Chlorocebus sabaeus BYSL – Bystin like [A0A0D9RFX3]

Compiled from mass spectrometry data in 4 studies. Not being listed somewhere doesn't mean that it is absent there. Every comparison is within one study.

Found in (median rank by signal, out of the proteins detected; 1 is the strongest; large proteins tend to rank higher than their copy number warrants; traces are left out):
* COS-7 cells: rank 2200 of 7900 (1 study)
* Vero E6 cells: rank 2600 of 5100 (2 studies, 1300 to 3800)
* Vero E6 cells (Chlorocebus sabaeus with Severe acute respiratory syndrome coronavirus 2): rank 2500 of 4400 (3 studies, 870 to 3700)